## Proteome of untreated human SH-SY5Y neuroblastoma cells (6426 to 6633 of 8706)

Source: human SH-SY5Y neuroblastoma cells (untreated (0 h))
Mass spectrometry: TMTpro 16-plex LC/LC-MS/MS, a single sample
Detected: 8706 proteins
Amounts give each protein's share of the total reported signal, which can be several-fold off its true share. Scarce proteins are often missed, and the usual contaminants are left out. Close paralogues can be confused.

6426. Up-regulator of cell proliferation (URGCP) [Q8TCY9]	10 ppm
6427. Thyroid receptor-interacting protein 6 (TRIP6) [Q15654]	10 ppm
6428. Probable serine carboxypeptidase CPVL (CPVL) [Q9H3G5]	10 ppm
6429. Zinc finger protein 853 (ZNF853) [P0CG23]	10 ppm
6430. Protein transport protein Sec31B (SEC31B) [Q9NQW1]	10 ppm
6431. Lysosome-associated membrane glycoprotein 2 (LAMP2) [P13473]	10 ppm
6432. 5-formyltetrahydrofolate cyclo-ligase (MTHFS) [P49914]	10 ppm
6433. COMM domain-containing protein 4 (COMMD4) [Q9H0A8]	10 ppm
6434. Protein AHNAK2 (AHNAK2) [Q8IVF2]	10 ppm
6435. Mitochondrial adenyl nucleotide antiporter SLC25A23 (SLC25A23) [Q9BV35]	10 ppm
6436. Sorting nexin-18 (SNX18) [Q96RF0]	10 ppm
6437. Armadillo-like helical domain-containing protein 3 (ARMH3) [Q5T2E6]	10 ppm
6438. Connector enhancer of kinase suppressor of ras 2 (CNKSR2) [Q8WXI2]	10 ppm
6439. IgLON family member 5 (IGLON5) [A6NGN9]	10 ppm
6440. Arf-GAP with GTPase, ANK repeat and PH domain-containing protein 1 (AGAP1) [E7EUN2]	10 ppm
6441. BTB/POZ domain-containing protein 10 (BTBD10) [Q9BSF8]	10 ppm
6442. Bromodomain adjacent to zinc finger domain protein 2B (BAZ2B) [Q9UIF8]	10 ppm
6443. Uracil phosphoribosyltransferase homolog (UPRT) [Q96BW1]	10 ppm
6444. Protein lin-28 homolog B (LIN28B) [A0A1B0GVD3]	10 ppm
6445. Coiled-coil domain-containing protein 117 (CCDC117) [Q8IWD4]	10 ppm
6446. FYVE, RhoGEF and PH domain-containing protein 1 (FGD1) [P98174]	10 ppm
6447. Netrin receptor UNC5B (UNC5B) [Q8IZJ1]	10 ppm
6448. 1-acyl-sn-glycerol-3-phosphate acyltransferase delta (AGPAT4) [Q9NRZ5]	10 ppm
6449. DnaJ homolog subfamily C member 1 (DNAJC1) [Q96KC8]	10 ppm
6450. SH3KBP1-binding protein 1 (SHKBP1) [Q8TBC3]	10 ppm
6451. Nuclear receptor coactivator 1 (NCOA1) [Q15788]	10 ppm
6452. Unconventional myosin-XVIIIb (MYO18B) [Q8IUG5]	10 ppm
6453. Voltage-gated inwardly rectifying potassium channel KCNH2 (KCNH2) [Q12809]	10 ppm
6454. Mediator of RNA polymerase II transcription subunit 24 (MED24) [O75448]	10 ppm
6455. CYFIP-related Rac1 interactor A (CYRIA) [Q9H0Q0]	10 ppm
6456. Zinc finger and SCAN domain-containing protein 30 (ZSCAN30) [Q86W11]	10 ppm
6457. Bone morphogenetic protein receptor type-1A (BMPR1A) [P36894]	10 ppm
6458. Lysosomal thioesterase PPT2 (PPT2) [Q9UMR5]	10 ppm
6459. FIGNL1-interacting regulator of recombination and mitosis (FIRRM) [Q9NSG2]	10 ppm
6460. EF-hand domain-containing protein 1 (EFHC1) [Q5JVL4]	10 ppm
6461. Mediator of RNA polymerase II transcription subunit 29 (MED29) [Q9NX70]	10 ppm
6462. Cytochrome P450 2U1 (CYP2U1) [Q7Z449]	10 ppm
6463. Ras GTPase-activating protein nGAP (RASAL2) [Q9UJF2]	10 ppm
6464. E3 ubiquitin-protein ligase RNF31 (RNF31) [Q96EP0]	10 ppm
6465. Vacuolar protein sorting-associated protein 37D (VPS37D) [Q86XT2]	10 ppm
6466. Zinc finger protein 251 (ZNF251) [Q9BRH9]	10 ppm
6467. Transcription factor E2F4 (E2F4) [Q16254]	10 ppm
6468. Beta-1,4-glucuronyltransferase 1 (B4GAT1) [O43505]	10 ppm
6469. DNL-type zinc finger protein (DNLZ) [Q5SXM8]	10 ppm
6470. Mitogen-activated protein kinase-binding protein 1 (MAPKBP1) [O60336]	10 ppm
6471. Zinc finger protein 384 (ZNF384) [Q8TF68]	10 ppm
6472. Immunoglobulin-like and fibronectin type III domain-containing protein 1 (IGFN1) [Q86VF2]	10 ppm
6473. Cell division cycle-associated 7-like protein (CDCA7L) [Q96GN5]	10 ppm
6474. Serine/threonine-protein kinase Nek4 (NEK4) [P51957]	10 ppm
6475. RILP-like protein 1 (RILPL1) [Q5EBL4]	10 ppm
6476. Ribosyldihydronicotinamide dehydrogenase [quinone] (NQO2) [P16083]	9.9 ppm
6477. PX domain-containing protein kinase-like protein (PXK) [Q7Z7A4]	9.9 ppm
6478. Succinyl-CoA:3-ketoacid coenzyme A transferase 2, mitochondrial (OXCT2) [Q9BYC2]	9.9 ppm
6479. Putative ATP-dependent DNA helicase DDX11-like protein 8 (DDX11L8) [A8MPP1]	9.9 ppm
6480. Kelch-like protein 13 (KLHL13) [Q9P2N7]	9.9 ppm
6481. SLIT and NTRK-like protein 5 (SLITRK5) [O94991]	9.9 ppm
6482. Bifunctional arginine demethylase and lysyl-hydroxylase JMJD6 (JMJD6) [K7EJU9]	9.9 ppm
6483. Centromere protein Q (CENPQ) [Q7L2Z9]	9.9 ppm
6484. mRNA decay activator protein ZFP36L2 (ZFP36L2) [P47974]	9.9 ppm
6485. E3 ubiquitin-protein ligase TRIM36 (TRIM36) [Q9NQ86]	9.9 ppm
6486. TOX high mobility group box family member 2 (TOX2) [Q96NM4]	9.9 ppm
6487. B-cell CLL/lymphoma 7 protein family member C (BCL7C) [Q8WUZ0]	9.9 ppm
6488. StAR-related lipid transfer protein 3 (STARD3) [Q14849]	9.9 ppm
6489. COP9 signalosome complex subunit 6 (COPS6) [Q7L5N1]	9.9 ppm
6490. snRNA-activating protein complex subunit 4 (SNAPC4) [Q5SXM2]	9.9 ppm
6491. Zinc finger protein 277 (ZNF277) [Q9NRM2]	9.9 ppm
6492. cDNA FLJ52955, moderately similar to Homo sapiens solute carrier family 25 (mitochondrial carrier (B4DI95)	9.9 ppm
6493. Paraneoplastic antigen-like protein 8B (PNMA8B) [Q9ULN7]	9.9 ppm
6494. B-cell lymphoma/leukemia 10 (BCL10) [O95999]	9.9 ppm
6495. Consortin (CNST) [Q6PJW8]	9.9 ppm
6496. Cyclin-A2 (CCNA2) [P20248]	9.9 ppm
6497. Folylpolyglutamate synthase, mitochondrial (FPGS) [Q05932]	9.9 ppm
6498. Fucose-1-phosphate guanylyltransferase (FPGT) [O14772]	9.9 ppm
6499. Transmembrane protein 192 (TMEM192) [Q8IY95]	9.9 ppm
6500. RcCTAGE5 (Q2VIL8)	9.8 ppm
6501. Biotinidase (BTD) [P43251]	9.8 ppm
6502. Galactocerebrosidase (GALC) [P54803]	9.8 ppm
6503. Protein FAM221A (FAM221A) [A4D161]	9.8 ppm
6504. cDNA FLJ50076, highly similar to Liprin-alpha-4 (B4DIS5)	9.8 ppm
6505. Homocysteine-responsive endoplasmic reticulum-resident ubiquitin-like domain member 1 protein (HERPUD1) [Q15011]	9.8 ppm
6506. Ankyrin repeat- and BTB/POZ domain-containing protein 3 (ABTB3) [A6QL63]	9.8 ppm
6507. ADP-ribosylation factor GTPase-activating protein 3 (ARFGAP3) [Q9NP61]	9.8 ppm
6508. Adenylate kinase isoenzyme 5 (AK5) [Q9Y6K8]	9.8 ppm
6509. Ubiquitin carboxyl-terminal hydrolase 20 (USP20) [Q9Y2K6]	9.8 ppm
6510. Ephrin type-A receptor 6 (EPHA6) [Q9UF33]	9.8 ppm
6511. Kelch-like protein 20 (KLHL20) [Q9Y2M5]	9.8 ppm
6512. Homeobox protein DLX-5 (DLX5) [P56178]	9.8 ppm
6513. Phosphatase and actin regulator 1 (PHACTR1) [Q9C0D0]	9.8 ppm
6514. Ubiquitin carboxyl-terminal hydrolase BAP1 (BAP1) [Q92560]	9.8 ppm
6515. Ankyrin repeat and SOCS box protein 3 (ASB3) [Q9Y575]	9.8 ppm
6516. Nucleosome assembly protein 1-like 5 (NAP1L5) [Q96NT1]	9.8 ppm
6517. Mitochondrial chaperone BCS1 (BCS1L) [Q9Y276]	9.8 ppm
6518. Adhesion G protein-coupled receptor L3 (ADGRL3) [Q9HAR2]	9.8 ppm
6519. Cell surface glycoprotein MUC18 (MCAM) [P43121]	9.8 ppm
6520. TNF receptor-associated factor 6 (TRAF6) [Q9Y4K3]	9.8 ppm
6521. CUGBP Elav-like family member 5 (CELF5) [Q8N6W0]	9.7 ppm
6522. NF-kappa-B inhibitor-like protein 1 (NFKBIL1) [Q9UBC1]	9.7 ppm
6523. Glycosyltransferase 8 domain-containing protein 1 (GLT8D1) [Q68CQ7]	9.7 ppm
6524. Leucine-zipper-like transcriptional regulator 1 (LZTR1) [Q8N653]	9.7 ppm
6525. PRKR-interacting protein 1 (PRKRIP1) [Q9H875]	9.7 ppm
6526. Carboxy-terminal domain RNA polymerase II polypeptide A small phosphatase 1 (CTDSP1) [Q9GZU7]	9.7 ppm
6527. DDB1- and CUL4-associated factor 6 (DCAF6) [Q58WW2]	9.7 ppm
6528. Monocarboxylate transporter 2 (SLC16A7) [O60669]	9.7 ppm
6529. Neurobeachin-like protein 1 (NBEAL1) [Q6ZS30]	9.7 ppm
6530. F-box/WD repeat-containing protein 2 (FBXW2) [Q9UKT8]	9.7 ppm
6531. Capping protein, Arp2/3 and myosin-I linker protein 2 (CARMIL2) [Q6F5E8]	9.7 ppm
6532. Protein canopy homolog 4 (CNPY4) [Q8N129]	9.7 ppm
6533. Diacylglycerol kinase epsilon (DGKE) [P52429]	9.7 ppm
6534. Neuronal membrane glycoprotein M6-b (GPM6B) [Q13491]	9.7 ppm
6535. ATP synthase mitochondrial F1 complex assembly factor 1 (ATPAF1) [Q5TC12]	9.7 ppm
6536. B-cell receptor-associated protein 29 (BCAP29) [Q9UHQ4]	9.7 ppm
6537. Mitochondrial peptide methionine sulfoxide reductase (MSRA) [Q9UJ68]	9.7 ppm
6538. Transmembrane and ubiquitin-like domain-containing protein 2 (TMUB2) [Q71RG4]	9.7 ppm
6539. Choline/ethanolamine kinase (CHKB) [Q9Y259]	9.7 ppm
6540. ATPase PAAT (PAAT) [Q9H8K7]	9.7 ppm
6541. Endonuclease 8-like 2 (NEIL2) [Q969S2]	9.7 ppm
6542. Protein cereblon (CRBN) [Q96SW2]	9.7 ppm
6543. E3 ubiquitin-protein ligase makorin-2 (MKRN2) [Q9H000]	9.7 ppm
6544. Chronophin (PDXP) [Q96GD0]	9.7 ppm
6545. Uncharacterized aarF domain-containing protein kinase 5 (ADCK5) [Q3MIX3]	9.7 ppm
6546. Dynamin-binding protein (DNMBP) [Q6XZF7]	9.7 ppm
6547. Beta-secretase 1 (BACE1) [P56817]	9.7 ppm
6548. Neuronal acetylcholine receptor subunit alpha-3 (CHRNA3) [P32297]	9.6 ppm
6549. Polypeptide N-acetylgalactosaminyltransferase 11 (GALNT11) [Q8NCW6]	9.6 ppm
6550. ADP-ribosylation factor-like protein 6 (ARL6) [Q9H0F7]	9.6 ppm
6551. Myosin-7 (MYH7) [P12883]	9.6 ppm
6552. Cell cycle checkpoint protein RAD17 (RAD17) [O75943]	9.6 ppm
6553. Amphoterin-induced protein 1 (AMIGO1) [Q86WK6]	9.6 ppm
6554. Coiled-coil domain-containing protein 71 (CCDC71) [Q8IV32]	9.6 ppm
6555. Synaptotagmin-7 (SYT7) [O43581]	9.6 ppm
6556. Sorting nexin-29 (SNX29) [Q8TEQ0]	9.6 ppm
6557. E3 ubiquitin-protein ligase TRAIP (TRAIP) [Q9BWF2]	9.6 ppm
6558. Small G protein signaling modulator 3 (SGSM3) [Q96HU1]	9.6 ppm
6559. Copine-7 (CPNE7) [Q9UBL6]	9.6 ppm
6560. Sulfhydryl oxidase 2 (QSOX2) [Q6ZRP7]	9.6 ppm
6561. Glucose-induced degradation protein 8 homolog (GID8) [Q9NWU2]	9.6 ppm
6562. Sodium/bile acid cotransporter 4 (SLC10A4) [Q96EP9]	9.6 ppm
6563. Zinc finger protein 771 (ZNF771) [Q7L3S4]	9.6 ppm
6564. Leucine-rich repeat and fibronectin type-III domain-containing protein 3 (LRFN3) [Q9BTN0]	9.6 ppm
6565. Protein unc-13 homolog D (UNC13D) [Q70J99]	9.6 ppm
6566. Diacylglycerol kinase alpha (DGKA) [P23743]	9.6 ppm
6567. Transmembrane protein 70, mitochondrial (TMEM70) [Q9BUB7]	9.6 ppm
6568. Fasciculation and elongation protein zeta-2 (FEZ2) [Q9UHY8]	9.6 ppm
6569. Acylphosphatase-2 (ACYP2) [P14621]	9.6 ppm
6570. D-glucuronyl C5-epimerase (GLCE) [O94923]	9.6 ppm
6571. Pecanex-like protein 1 (PCNX1) [Q96RV3]	9.5 ppm
6572. cDNA FLJ52960, highly similar to Homo sapiens selenocysteine lyase (SCLY), mRNA (B4DPM5)	9.5 ppm
6573. Regulator of G-protein signaling 7 (RGS7) [P49802]	9.5 ppm
6574. Dynein axonemal heavy chain 9 (DNAH9) [Q9NYC9]	9.5 ppm
6575. Coronin-2A (CORO2A) [Q92828]	9.5 ppm
6576. Segment polarity protein dishevelled homolog DVL-1 (DVL1) [O14640]	9.5 ppm
6577. Zinc finger protein 398 (ZNF398) [Q8TD17]	9.5 ppm
6578. Exonuclease 1 (EXO1) [Q9UQ84]	9.5 ppm
6579. Gamma-tubulin complex component 5 (TUBGCP5) [Q96RT8]	9.5 ppm
6580. Mitochondrial tRNA-specific 2-thiouridylase 1 (TRMU) [O75648]	9.5 ppm
6581. Ubiquitin carboxyl-terminal hydrolase 37 (USP37) [Q86T82]	9.5 ppm
6582. Lysophospholipase D GDPD1 (GDPD1) [Q8N9F7]	9.5 ppm
6583. Peptide-N(4)-(N-acetyl-beta-glucosaminyl)asparagine amidase (NGLY1) [Q96IV0]	9.5 ppm
6584. Holliday junction recognition protein (HJURP) [Q8NCD3]	9.5 ppm
6585. Sterol regulatory element-binding protein cleavage-activating protein (SCAP) [Q12770]	9.5 ppm
6586. CLK4-associating serine/arginine rich protein (CLASRP) [Q8N2M8]	9.5 ppm
6587. Zinc finger protein 888 (ZNF888) [P0CJ79]	9.5 ppm
6588. Sodium-coupled neutral amino acid symporter 1 (SLC38A1) [Q9H2H9]	9.5 ppm
6589. Cytochrome c oxidase assembly protein COX16 homolog, mitochondrial (COX16) [Q9P0S2]	9.5 ppm
6590. Actin-related protein 6 (ACTR6) [Q9GZN1]	9.5 ppm
6591. FXYD domain-containing ion transport regulator 6 (FXYD6) [Q9H0Q3]	9.5 ppm
6592. Dr1-associated corepressor (DRAP1) [Q14919]	9.5 ppm
6593. Serine/threonine-protein phosphatase 2A 56 kDa regulatory subunit alpha isoform (PPP2R5A) [Q15172]	9.5 ppm
6594. Glutaminyl-peptide cyclotransferase-like protein (QPCTL) [Q9NXS2]	9.5 ppm
6595. BBSome complex member BBS4 (BBS4) [Q96RK4]	9.5 ppm
6596. Regulator of MON1-CCZ1 complex (RMC1) [Q96DM3]	9.5 ppm
6597. Delta-aminolevulinic acid dehydratase (ALAD) [P13716]	9.5 ppm
6598. Zinc finger protein 136 (ZNF136) [P52737]	9.5 ppm
6599. Sortilin (SORT1) [Q99523]	9.5 ppm
6600. Dol-P-Glc:Glc(2)Man(9)GlcNAc(2)-PP-Dol alpha-1,2-glucosyltransferase (ALG10B) [Q5I7T1]	9.5 ppm
6601. GEM-interacting protein (GMIP) [Q9P107]	9.4 ppm
6602. Retinoic acid receptor RXR-alpha (RXRA) [P19793]	9.4 ppm
6603. Collagen alpha-1(XIV) chain (COL14A1) [Q05707]	9.4 ppm
6604. Phytanoyl-CoA hydroxylase-interacting protein (PHYHIP) [Q92561]	9.4 ppm
6605. SLIT-ROBO Rho GTPase-activating protein 1 (SRGAP1) [Q7Z6B7]	9.4 ppm
6606. Slit homolog 3 protein (SLIT3) [O75094]	9.4 ppm
6607. cDNA FLJ54656, highly similar to Aryl hydrocarbon receptor nuclear translocator (B4E3L5)	9.4 ppm
6608. Armadillo repeat-containing protein 3 (ARMC3) [Q5W041]	9.4 ppm
6609. DEP domain-containing protein 1A (DEPDC1) [Q5TB30]	9.4 ppm
6610. cDNA FLJ57404, highly similar to Prolyl 3-hydroxylase 3 (B4DNH3)	9.4 ppm
6611. Fibulin-1 (FBLN1) [P23142]	9.4 ppm
6612. Oxaloacetate tautomerase FAHD1, mitochondrial (FAHD1) [Q6P587]	9.4 ppm
6613. Retrotransposon Gag-like protein 8C (RTL8C) [A6ZKI3]	9.4 ppm
6614. ATP-binding cassette sub-family D member 1 (ABCD1) [P33897]	9.4 ppm
6615. Vasorin (VASN) [Q6EMK4]	9.4 ppm
6616. Adenylate kinase isoenzyme 6 (AK6) [Q9Y3D8]	9.4 ppm
6617. Probable proline--tRNA ligase, mitochondrial (PARS2) [Q7L3T8]	9.4 ppm
6618. Cytosolic Fe-S cluster assembly factor NUBP2 (NUBP2) [Q9Y5Y2]	9.4 ppm
6619. Dehydrogenase/reductase SDR family member 13 (DHRS13) [Q6UX07]	9.4 ppm
6620. Beta-glucuronidase (GUSB) [P08236]	9.4 ppm
6621. Denticleless protein homolog (DTL) [Q9NZJ0]	9.4 ppm
6622. GRB10-interacting GYF protein 1 (GIGYF1) [O75420]	9.4 ppm
6623. Zinc finger CCHC domain-containing protein 7 (ZCCHC7) [Q8N3Z6]	9.3 ppm
6624. Glucosamine-6-phosphate deaminase 2 (GNPDA2) [Q8TDQ7]	9.3 ppm
6625. HAUS augmin-like complex subunit 8 (HAUS8) [Q9BT25]	9.3 ppm
6626. Protein phosphatase 1 regulatory subunit 3F (PPP1R3F) [Q6ZSY5]	9.3 ppm
6627. Probable fibrosin-1 (FBRS) [J3KNZ9]	9.3 ppm
6628. FLJ00268 protein (FLJ00268) [Q6ZML5]	9.3 ppm
6629. F-box/WD repeat-containing protein 8 (FBXW8) [Q8N3Y1]	9.3 ppm
6630. H(+)/Cl(-) exchange transporter 5 (CLCN5) [P51795]	9.3 ppm
6631. Cytochrome c oxidase subunit 2 (MT-CO2) [P00403]	9.3 ppm
6632. BBSome complex member BBS7 (BBS7) [Q8IWZ6]	9.3 ppm
6633. GTP-binding protein Di-Ras1 (DIRAS1) [O95057]	9.3 ppm